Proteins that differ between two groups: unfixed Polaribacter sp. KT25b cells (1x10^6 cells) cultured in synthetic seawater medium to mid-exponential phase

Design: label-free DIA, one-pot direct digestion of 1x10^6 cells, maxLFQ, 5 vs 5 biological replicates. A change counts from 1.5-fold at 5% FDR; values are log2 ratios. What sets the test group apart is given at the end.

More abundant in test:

| gene or accession | protein | log2 fold change | same direction in |
| --- | --- | --- | --- |
| A0A1H1MKV2 | Carbohydrate binding domain-containing protein | +6.5 | 5/5 |
| A0A1H1MN18 | Uncharacterized protein | +6.2 | 5/5 |
| A0A1H1MNB5 | Glucosylceramidase | +5.4 | 5/5 |
| A0A1H1ML31 | Glycosyl hydrolases family 16 | +5.4 | 5/5 |
| A0A1H1QLN3 | Predicted ferric reductase | +5.1 | 3/3 |
| A0A1H1MKZ3 | SusD family protein | +4.7 | 5/5 |
| A0A1H1MLE1 | Beta-glucosidase | +4.6 | 5/5 |
| A0A1H1MKS4 | TonB-linked outer membrane protein, SusC/RagA family | +4.5 | 5/5 |
| A0A1H1MKP9 | Exo-beta-1,3-glucanase, GH17 family | +4.4 | 5/5 |
| A0A1H1QJP5 | TonB-dependent receptor | +2.9 | 2/2 |
| A0A1H1KW07 | Ankyrin repeat-containing protein | +2.4 | 5/5 |
| A0A1H1P243 | Alanine dehydrogenase | +2.2 | 5/5 |
| A0A1H1SMU2 | ABC-type Fe3+/spermidine/putrescine transport systems, ATPase components | +2.2 | 5/5 |
| A0A1H1S6V8 | Histidinol-phosphate aminotransferase | +2.1 | 5/5 |
| A0A1H1QD47 | Uncharacterized protein | +2.0 | 2/2 |
| A0A1H1MKT1 | Glycosyl hydrolases family 2, TIM barrel domain | +1.9 | 5/5 |
| A0A1H1LZ12 | FecR family protein | +1.8 | 4/4 |
| A0A1H1SLC7 | YD repeat-containing protein | +1.8 | 5/5 |
| A0A1H1MKS5 | Regulatory protein, luxR family | +1.6 | 5/5 |
| A0A1H1SCR8 | Transcriptional regulator, AraC family | +1.6 | 5/5 |
| A0A1H1SUP7 | Transmembrane secretion effector | +1.6 | 2/2 |
| A0A1H1SCQ6 | Uncharacterized protein | +1.5 | 5/5 |
| A0A1H1NVQ1 | Peptide methionine sulfoxide reductase MsrA | +1.4 | 5/5 |
| A0A1H1R2K9 | Cytokinin riboside 5'-monophosphate phosphoribohydrolase | +1.4 | 3/3 |
| A0A1H1LY93 | DNA-binding transcriptional regulator, MarR family | +1.4 | 5/5 |
| A0A1H1QI87 | DnaJ domain-containing protein | +1.4 | 5/5 |
| A0A1H1L1F7 | Heme-degrading monooxygenase HmoA | +1.3 | 5/5 |
| A0A1H1L9V8 | Glycogen recognition site of AMP-activated protein kinase | +1.3 | 5/5 |
| A0A1H1SPB2 | Polymer-forming protein | +1.3 | 5/5 |
| A0A1H1SLQ1 | TonB-linked outer membrane protein, SusC/RagA family | +1.3 | 5/5 |
| A0A1H1S6Y4 | Sporulation related domain-containing protein | +1.3 | 5/5 |
| A0A1H1L3V6 | Transport and Golgi organisation 2 | +1.3 | 5/5 |
| A0A1H1SYC3 | Uncharacterized protein | +1.3 | 5/5 |
| A0A1H1LZA4 | Predicted Zn-dependent peptidase | +1.2 | 5/5 |
| A0A1H1LGE1 | Hemolysin activation/secretion protein | +1.2 | 4/4 |
| A0A1H1L3S8 | Uncharacterized protein | +1.1 | 5/5 |
| A0A1H1LSV2 | Uncharacterized protein | +1.1 | 5/5 |
| A0A1H1SAT1 | Uncharacterized protein | +1.1 | 5/5 |
| A0A1H1LKT3 | Arsenate reductase | +1.1 | 5/5 |
| A0A1H1SWK5 | Putative auto-transporter adhesin, head GIN domain | +1.1 | 5/5 |
| A0A1H1NYD0 | Peptidyl-prolyl cis-trans isomerase | +1.1 | 5/5 |
| A0A1H1L5C3 | Por secretion system C-terminal sorting domain-containing protein | +1.1 | 5/5 |
| A0A1H1KUV7 | Threonylcarbamoyl-AMP synthase | +1.1 | 5/5 |
| A0A1H1Q694 | Galactose oxidase, central domain | +1.0 | 5/5 |
| A0A1H1LTC5 | Outer membrane protein OmpA | +1.0 | 5/5 |
| A0A1H1KVF7 | Uncharacterized protein | +1.0 | 5/5 |
| A0A1H1NSY4 | Predicted Fe-Mo cluster-binding protein, NifX family | +1.0 | 5/5 |
| A0A1H1LUE7 | Transcriptional regulator, AraC family | +0.9 | 5/5 |
| A0A1H1LRU2 | Fructokinase | +0.9 | 5/5 |
| A0A1H1QWD0 | Outer membrane transport energization protein ExbD | +0.9 | 5/5 |
| A0A1H1LNI7 | Methyltransferase domain-containing protein | +0.9 | 5/5 |
| A0A1H1LFN3 | Uncharacterized protein | +0.9 | 5/5 |
| A0A1H1PZR4 | Protein involved in gliding motility GldF | +0.9 | 4/4 |
| A0A1H1LFY4 | Por secretion system C-terminal sorting domain-containing protein | +0.9 | 5/5 |
| A0A1H1SD34 | Histidine kinase | +0.9 | 5/5 |
| A0A1H1MZA8 | Transcriptional regulator, TetR family | +0.9 | 5/5 |
| A0A1H1R2R8 | tRNA pseudouridine synthase A | +0.8 | 5/5 |
| A0A1H1M7P2 | Ribosomal protein S12 methylthiotransferase RimO | +0.8 | 5/5 |
| A0A1H1M567 | 50S ribosomal protein L33 | +0.8 | 5/5 |
| A0A1H1PPH0 | Uncharacterized protein | +0.8 | 5/5 |
| A0A1H1KYF8 | Protein involved in gliding motility GldB | +0.8 | 5/5 |
| A0A1H1P1H2 | Uncharacterized protein | +0.7 | 5/5 |
| A0A1H1LZT9 | Uncharacterized protein | +0.7 | 5/5 |
| A0A1H1LZP5 | Outer membrane receptor proteins, mostly Fe transport | +0.7 | 5/5 |
| A0A1H1S910 | Protein involved in gliding motility GldD | +0.7 | 5/5 |
| A0A1H1M0F4 | Do/DeqQ family serine protease | +0.7 | 5/5 |
| A0A1H1PPJ7 | Putative auto-transporter adhesin, head GIN domain | +0.7 | 5/5 |
| A0A1H1KX37 | Sodium/proton antiporter, CPA1 family | +0.7 | 5/5 |
| A0A1H1LT38 | Tetraacyldisaccharide 4'-kinase | +0.7 | 5/5 |
| A0A1H1P4Z3 | DUF4105 domain-containing protein | +0.7 | 5/5 |
| A0A1H1N007 | Short C-terminal domain-containing protein | +0.7 | 5/5 |
| A0A1H1S303 | Histidine kinase-, DNA gyrase B-, and HSP90-like ATPase | +0.7 | 5/5 |
| A0A1H1R7M2 | Uncharacterized protein | +0.7 | 5/5 |
| A0A1H1LX59 | HTH cro/C1-type domain-containing protein | +0.6 | 5/5 |
| A0A1H1PZX4 | Uncharacterized protein | +0.6 | 5/5 |
| A0A1H1RYK4 | Por secretion system C-terminal sorting domain-containing protein | +0.6 | 5/5 |
| A0A1H1N2Q8 | Uncharacterized conserved protein, circularly permuted ATPgrasp superfamily | +0.6 | 5/5 |
| A0A1H1PAE1 | ATP-dependent 6-phosphofructokinase | +0.6 | 5/5 |
| A0A1H1LDQ3 | Transglutaminase-like superfamily protein | +0.6 | 5/5 |
| A0A1H1QTR0 | Four helix bundle protein | +0.6 | 5/5 |
| A0A1H1RZP0 | Multidrug efflux pump subunit AcrB | +0.6 | 5/5 |
| A0A1H1L4J5 | 3-oxoacyl-[acyl-carrier protein] reductase | +0.6 | 5/5 |
| A0A1H1ST95 | Serine aminopeptidase, S33 | +0.6 | 5/5 |
| A0A1H1S7A7 | Quinol:cytochrome c oxidoreductase pentaheme cytochrome subunit | +0.6 | 5/5 |
| A0A1H1RFU4 | Uncharacterized protein | +0.6 | 5/5 |
| A0A1H1MWR5 | Imidazolonepropionase | +0.6 | 5/5 |
| A0A1H1LDU6 | Tetratricopeptide repeat-containing protein | +0.6 | 5/5 |
| A0A1H1QVV2 | Acyl-CoA dehydrogenase | +0.6 | 5/5 |
| A0A1H1LTX1 | Choice-of-anchor A domain-containing protein | +0.6 | 5/5 |
| A0A1H1M6S3 | Uncharacterized protein | +0.6 | 5/5 |
| A0A1H1QTE3 | Hexapeptide repeat of succinyl-transferase | +0.6 | 5/5 |

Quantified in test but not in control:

| id | protein | replicates detected |
| --- | --- | --- |
| A0A1H1SCZ5 | Uncharacterized protein | 5/5 |
| A0A1H1SER2 | Uncharacterized protein | 5/5 |

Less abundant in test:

| id | protein name | log2 fold change | same direction in |
| --- | --- | --- | --- |
| A0A1H1PBX9 | Starch-binding associating with outer membrane | -4.1 | 4/4 |
| A0A1H1MVP5 | Regulator of cell morphogenesis and NO signaling | -4.1 | 4/4 |
| A0A1H1Q7F2 | Heat shock protein Hsp20 | -2.7 | 3/3 |
| A0A1H1QN41 | Uncharacterized protein | -2.6 | 4/4 |
| A0A1H1MVH4 | Copper-containing nitrite reductase | -2.6 | 5/5 |
| A0A1H1NYW5 | Cobalt-zinc-cadmium efflux system protein | -2.5 | 3/3 |
| A0A1H1KUD4 | Alginate export | -2.3 | 5/5 |
| A0A1H1MV38 | Protein SCO1/2 | -2.2 | 3/3 |
| A0A1H1NCG8 | Nitroreductase / dihydropteridine reductase | -2.0 | 5/5 |
| A0A1H1TF12 | Starch-binding associating with outer membrane | -2.0 | 5/5 |
| A0A1H1NBP5 | Outer membrane protein beta-barrel domain-containing protein | -2.0 | 5/5 |
| A0A1H1TGH3 | TonB-linked outer membrane protein, SusC/RagA family | -1.9 | 5/5 |
| A0A1H1TCV5 | Uncharacterized protein | -1.8 | 5/5 |
| A0A1H1PAR7 | Beta-phosphoglucomutase | -1.8 | 5/5 |
| A0A1H1PGV9 | Uncharacterized protein | -1.8 | 5/5 |
| A0A1H1KYX2 | Uncharacterized protein | -1.8 | 5/5 |
| A0A1H1P4Z5 | Putative iron-regulated protein | -1.7 | 5/5 |
| A0A1H1RY45 | Iron complex outermembrane recepter protein | -1.7 | 5/5 |
| A0A1H1L5Q4 | Por secretion system C-terminal sorting domain-containing protein | -1.7 | 3/3 |
| A0A1H1NCD0 | Uncharacterized protein | -1.6 | 5/5 |
| A0A1H1PYE7 | Acetyl-coenzyme A synthetase | -1.4 | 5/5 |
| A0A1H1TDT3 | Por secretion system C-terminal sorting domain-containing protein | -1.4 | 2/2 |
| A0A1H1TEW9 | TonB-linked outer membrane protein, SusC/RagA family | -1.4 | 5/5 |
| A0A1H1T4D2 | Cupredoxin-like domain-containing protein | -1.4 | 3/3 |
| A0A1H1TES5 | Starch-binding associating with outer membrane | -1.4 | 5/5 |
| A0A1H1T0X1 | Outer membrane receptor proteins, mostly Fe transport | -1.4 | 5/5 |
| A0A1H1KUX3 | Por secretion system C-terminal sorting domain-containing protein | -1.3 | 5/5 |
| A0A1H1QPG3 | Uncharacterized protein | -1.3 | 5/5 |
| A0A1H1T419 | Xaa-Pro aminopeptidase | -1.3 | 5/5 |
| A0A1H1KX35 | Uncharacterized protein | -1.3 | 5/5 |
| A0A1H1LQA4 | Uncharacterized protein | -1.3 | 5/5 |
| A0A1H1NSB1 | Putative quinone oxidoreductase, YhdH/YhfP family | -1.3 | 5/5 |
| A0A1H1L1Y3 | Galactokinase | -1.3 | 5/5 |
| A0A1H1R7G8 | Thiamine diphosphokinase | -1.3 | 5/5 |
| A0A1H1NLP5 | Uncharacterized protein | -1.2 | 5/5 |
| A0A1H1L1Y5 | Galactose-1-phosphate uridylyltransferase | -1.2 | 5/5 |
| A0A1H1RLE5 | Uncharacterized protein | -1.2 | 5/5 |
| A0A1H1NBN4 | Mannitol 2-dehydrogenase | -1.2 | 5/5 |
| A0A1H1PYU9 | Uncharacterized protein | -1.2 | 5/5 |
| A0A1H1TE58 | Signal transduction histidine kinase | -1.2 | 5/5 |
| A0A1H1TDP8 | Uncharacterized protein | -1.1 | 5/5 |
| A0A1H1QC98 | Uncharacterized protein | -1.1 | 5/5 |
| A0A1H1SX55 | Sec-independent protein translocase protein TatA | -1.1 | 4/4 |
| A0A1H1MIZ7 | Uncharacterized protein | -1.1 | 5/5 |
| A0A1H1SUQ2 | Glutamate dehydrogenase | -1.1 | 5/5 |
| A0A1H1RBI7 | Penicillin amidase | -1.1 | 5/5 |
| A0A1H1T429 | Por secretion system C-terminal sorting domain-containing protein | -1.1 | 5/5 |
| A0A1H1T120 | Uncharacterized protein | -1.1 | 5/5 |
| A0A1H1Q8D1 | Uncharacterized protein | -1.1 | 3/3 |
| A0A1H1LYC9 | Putative redox protein | -1.1 | 4/4 |
| A0A1H1QA60 | Putative sigma-54 modulation protein | -1.1 | 5/5 |
| A0A1H1MIX9 | L-threonine aldolase | -1.1 | 5/5 |
| A0A1H1NIH4 | Uncharacterized protein | -1.1 | 5/5 |
| A0A1H1TB68 | Iron complex outermembrane recepter protein | -1.1 | 5/5 |
| A0A1H1RU70 | Uncharacterized protein | -1.1 | 5/5 |
| A0A1H1KTN7 | Uncharacterized protein | -1.1 | 4/4 |
| A0A1H1KYH5 | Uncharacterized protein | -1.0 | 3/3 |
| A0A1H1NIZ0 | FHA domain-containing protein | -1.0 | 5/5 |
| A0A1H1LUX6 | Outer membrane protein TolC | -1.0 | 5/5 |
| A0A1H1P5N3 | CxxC motif-containing protein, DUF1111 family | -1.0 | 5/5 |
| A0A1H1LRX1 | YceI-like domain-containing protein | -1.0 | 5/5 |
| A0A1H1LR84 | Outer membrane receptor for ferrienterochelin and colicins | -1.0 | 5/5 |
| A0A1H1RAN2 | Cell division protein FtsI (Penicillin-binding protein 3) | -1.0 | 5/5 |
| A0A1H1KUX9 | Fructose-1,6-bisphosphatase class 1 | -1.0 | 5/5 |
| A0A1H1SPL3 | ATP synthase subunit c | -1.0 | 5/5 |
| A0A1H1KWL8 | Uncharacterized protein | -1.0 | 5/5 |
| A0A1H1MZ35 | Outer membrane receptor proteins, mostly Fe transport | -1.0 | 5/5 |
| A0A1H1QJT3 | Hypothetical glycosyl hydrolase family 15 | -1.0 | 5/5 |
| A0A1H1QDG5 | Uncharacterized protein | -1.0 | 5/5 |
| A0A1H1LBU9 | Uncharacterized protein | -1.0 | 5/5 |
| A0A1H1PJM4 | DKNYY family protein | -1.0 | 5/5 |
| A0A1H1LBD0 | Predicted transcriptional regulator | -1.0 | 5/5 |
| A0A1H1KZY5 | Outer membrane receptor proteins, mostly Fe transport | -1.0 | 5/5 |
| A0A1H1RGJ4 | Outer membrane protein beta-barrel domain-containing protein | -1.0 | 5/5 |
| A0A1H1PI13 | Phage-related protein | -1.0 | 4/4 |
| A0A1H1NC89 | Fructokinase | -0.9 | 5/5 |
| A0A1H1KWH9 | LemA protein | -0.9 | 5/5 |
| A0A1H1RSF9 | Putative colanic acid biosysnthesis UDP-glucose lipid carrier transferase | -0.9 | 5/5 |
| A0A1H1L7U9 | Two component regulator propeller | -0.9 | 5/5 |
| A0A1H1KX89 | Uncharacterized protein | -0.9 | 5/5 |
| A0A1H1KT63 | Lactaldehyde dehydrogenase | -0.9 | 5/5 |
| A0A1H1KTP2 | Zn-dependent amino-or carboxypeptidase, M28 family | -0.9 | 5/5 |
| A0A1H1LWW6 | Uncharacterized protein | -0.9 | 5/5 |
| A0A1H1MPD2 | Diacylglycerol kinase (ATP) | -0.9 | 5/5 |
| A0A1H1MQB9 | Starvation-inducible DNA-binding protein | -0.9 | 5/5 |
| A0A1H1KWF1 | Arsenate reductase | -0.8 | 5/5 |
| A0A1H1MTQ6 | Phosphoenolpyruvate carboxykinase (ATP) | -0.8 | 5/5 |
| A0A1H1L8Z9 | Putative K(+)-stimulated pyrophosphate-energized sodium pump | -0.8 | 5/5 |
| A0A1H1LFG6 | Outer membrane insertion C-terminal signal | -0.8 | 5/5 |
| A0A1H1NR94 | Por secretion system C-terminal sorting domain-containing protein | -0.8 | 5/5 |
| A0A1H1L9G0 | DUF2383 domain-containing protein | -0.8 | 5/5 |
| A0A1H1L5Z9 | CarboxypepD_reg-like domain-containing protein | -0.8 | 5/5 |
| A0A1H1KW70 | Superoxide dismutase | -0.8 | 5/5 |
| A0A1H1NUC5 | RNA polymerase sigma factor | -0.8 | 5/5 |
| A0A1H1M3E1 | 2,3,4,5-tetrahydropyridine-2-carboxylate N-succinyltransferase | -0.8 | 5/5 |
| A0A1H1Q3U0 | DNA sulfur modification protein DndE | -0.8 | 5/5 |
| A0A1H1SFJ4 | Uncharacterized protein | -0.8 | 4/5 |
| A0A1H1Q7H7 | Site-specific recombinase XerD | -0.8 | 4/4 |
| A0A1H1QFW5 | Peptidase family M28 | -0.8 | 5/5 |
| A0A1H1LTZ4 | Short-chain dehydrogenase | -0.8 | 4/4 |
| A0A1H1SJJ9 | Outer membrane transport energization protein TonB | -0.8 | 5/5 |
| A0A1H1RDP6 | Por secretion system C-terminal sorting domain-containing protein | -0.7 | 5/5 |
| A0A1H1S7W1 | Copper chaperone CopZ | -0.7 | 5/5 |
| A0A1H1MPR6 | Thiol peroxidase | -0.7 | 5/5 |
| A0A1H1T8B7 | Membrane protein required for colicin V production | -0.7 | 5/5 |
| A0A1H1N3L1 | Oxaloacetate decarboxylase, gamma chain | -0.7 | 5/5 |
| A0A1H1NVK3 | Sulfate permease, MFS superfamily | -0.7 | 4/5 |
| A0A1H1T5G4 | GLPGLI family protein | -0.7 | 5/5 |
| A0A1H1N444 | Acyl-CoA hydrolase | -0.7 | 5/5 |
| A0A1H1NHA1 | Peptidase T | -0.7 | 5/5 |
| A0A1H1NHW2 | Uncharacterized protein | -0.7 | 5/5 |
| A0A1H1RNP9 | Uncharacterized protein | -0.7 | 5/5 |
| A0A1H1NDW0 | Site-specific DNA-methyltransferase (adenine-specific) | -0.7 | 5/5 |
| A0A1H1RMY4 | Type IX secretion system membrane protein, PorP/SprF family | -0.7 | 5/5 |
| A0A1H1N5Q1 | Methylmalonyl-CoA epimerase | -0.7 | 5/5 |
| A0A1H1R7Y0 | OmpA-OmpF porin, OOP family | -0.7 | 5/5 |
| A0A1H1P5X5 | Phosphate-selective porin O and P | -0.7 | 5/5 |
| A0A1H1NZH2 | Chaperone protein ClpB | -0.7 | 5/5 |
| A0A1H1PAY1 | Glycosidase | -0.7 | 5/5 |
| A0A1H1MMQ7 | Uncharacterized membrane protein YfcC, ion transporter superfamily | -0.7 | 5/5 |
| A0A1H1R9Z2 | Linoleoyl-CoA desaturase | -0.7 | 5/5 |
| A0A1H1QHU1 | Por secretion system C-terminal sorting domain-containing protein | -0.7 | 5/5 |
| A0A1H1SWQ6 | Regulator of protease activity HflC, stomatin/prohibitin superfamily | -0.7 | 5/5 |
| A0A1H1M8W4 | ABC-2 type transport system ATP-binding protein | -0.7 | 5/5 |
| A0A1H1KYM0 | Peptide methionine sulfoxide reductase MsrA | -0.6 | 5/5 |
| A0A1H1QVB6 | Nitrogen regulatory protein P-II family | -0.6 | 5/5 |
| A0A1H1KZ05 | Long-chain fatty acid transport protein | -0.6 | 5/5 |
| A0A1H1NMR4 | Uridine phosphorylase | -0.6 | 5/5 |
| A0A1H1Q0L7 | GntR family transcriptional regulator / MocR family aminotransferase | -0.6 | 5/5 |
| A0A1H1PHU6 | Uncharacterized protein | -0.6 | 5/5 |
| A0A1H1KW55 | Large-conductance mechanosensitive channel | -0.6 | 5/5 |
| A0A1H1P8P2 | Putative membrane protein | -0.6 | 5/5 |
| A0A1H1T742 | Lipocalin-like domain-containing protein | -0.6 | 5/5 |
| A0A1H1LCC8 | Predicted DNA-binding protein, MmcQ/YjbR family | -0.6 | 5/5 |
| A0A1H1LBM6 | DNA helicase | -0.6 | 5/5 |
| A0A1H1P5G7 | MFS transporter, ACS family, hexuronate transporter | -0.6 | 5/5 |
| A0A1H1T5X7 | GLPGLI family protein | -0.6 | 5/5 |
| A0A1H1T107 | CubicO group peptidase, beta-lactamase class C family | -0.6 | 5/5 |
| A0A1H1NLD0 | DEAD/DEAH box helicase | -0.6 | 5/5 |
| A0A1H1NUE6 | Phosphoserine aminotransferase | -0.6 | 5/5 |
| A0A1H1RX92 | CRP/FNR family transcriptional regulator, anaerobic regulatory protein | -0.6 | 5/5 |
| A0A1H1Q8M4 | Uncharacterized protein | -0.6 | 5/5 |
| A0A1H1N4D3 | Biotin-requiring enzyme | -0.6 | 5/5 |
| A0A1H1NWR4 | 2-dehydro-3-deoxyphosphogluconate aldolase / (4S)-4-hydroxy-2-oxoglutarate aldolase | -0.6 | 5/5 |
| A0A1H1LAF5 | Crossover junction endodeoxyribonuclease RuvC | -0.6 | 3/3 |
| A0A1H1S8W4 | DNA-binding protein HU-beta | -0.6 | 5/5 |
| A0A1H1SJ53 | Phosphoglycerate kinase | -0.6 | 5/5 |
| A0A1H1LKQ0 | Kynureninase | -0.6 | 5/5 |
| A0A1H1M464 | Pyruvate carboxylase | -0.6 | 5/5 |
| A0A1H1L8Q9 | TonB-linked outer membrane protein, SusC/RagA family | -0.6 | 5/5 |
| A0A1H1PAL7 | Phospholipid/cholesterol/gamma-HCH transport system substrate-binding protein | -0.6 | 5/5 |

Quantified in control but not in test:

| gene or accession | name | replicates detected |
| --- | --- | --- |
| A0A1H1RVN4 | ABC-2 type transport system ATP-binding protein | 5/5 |
| A0A1H1PBM1 | SusE outer membrane protein | 5/5 |
| A0A1H1RPM2 | Uncharacterized protein | 4/5 |
| A0A1H1KXS6 | Nucleotide-binding universal stress protein, UspA family | 5/5 |
| A0A1H1RD35 | Uncharacterized protein | 5/5 |
| A0A1H1NCV8 | Fur family transcriptional regulator, ferric uptake regulator | 5/5 |
| A0A1H1LDF9 | Glycosyltransferase involved in cell wall bisynthesis | 5/5 |
| A0A1H1Q167 | Uncharacterized protein | 5/5 |
| A0A1H1MVK2 | Formylglycine-generating enzyme, required for sulfatase activity, contains SUMF1/FGE domain | 5/5 |
| A0A1H1NE18 | Transcriptional regulator, AraC family | 5/5 |
| A0A1H1SMT0 | Regulatory protein RecX | 5/5 |
| A0A1H1Q6X7 | NTE family protein | 4/5 |
| A0A1H1LN99 | Arylsulfatase A | 5/5 |

What differed: laminarin vs glucose as sole carbon source. Laminarin is a beta-1,3-glucan storage polysaccharide of brown algae and diatoms, and marine flavobacteria degrade it using polysaccharide utilization loci. These loci encode SusC/SusD-type transporters and glycoside hydrolases. Polaribacter sp. KT25b was grown in synthetic seawater medium with either laminarin or glucose as its only carbon source. About one million unfixed cells from each culture were digested in a single tube and measured by data-independent acquisition, to test whether carbon-source responses can be detected from very small inputs.

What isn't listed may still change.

Laminarin-grown cells show strong induction of laminarin-degrading machinery, including a SusC/SusD pair, a GH16 glycosyl hydrolase, a GH17 exo-beta-1,3-glucanase, a beta-glucosidase and a carbohydrate-binding protein, some more than 20-fold. Alanine dehydrogenase is also higher on laminarin. Glucose-grown cells have more copper-containing nitrite reductase, SCO1/2 and an NO-signalling regulator, and the Fur iron-uptake regulator was detected only in glucose-grown cells.